Amuc_0121, Sulfatase, Akkermansia muciniphila [B2ULS2]

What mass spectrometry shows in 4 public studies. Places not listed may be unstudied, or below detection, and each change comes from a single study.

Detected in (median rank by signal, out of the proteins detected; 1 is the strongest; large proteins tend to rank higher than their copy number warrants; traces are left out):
cultured cells — no. 360 of 1100 (2 studies, 350 to 360)
feces (Mus musculus with Bacteroides caecimuris with Akkermansia muciniphila) — no. 2200 of 3900 (1 study)

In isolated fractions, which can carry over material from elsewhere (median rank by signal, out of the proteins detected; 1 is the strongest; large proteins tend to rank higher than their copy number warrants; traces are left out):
cultured cells, extracellular vesicles — no. 240 of 1200 (1 study)
cultured cells, EV-free supernatant — no. 240 of 1000 (1 study)

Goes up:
feces of gnotobiotic mice colonized with Bacteroides caecimuris; added Akkermansia muciniphila vs Bacteroides caecimuris alone, in control mice: quantified only in wild type, +Akkermansia (n=6)
feces of gnotobiotic mice colonized with Bacteroides caecimuris; added Akkermansia muciniphila vs Bacteroides caecimuris alone, in Hsp60-deleted mice: quantified only in Hsp60 deletion, +Akkermansia (n=6)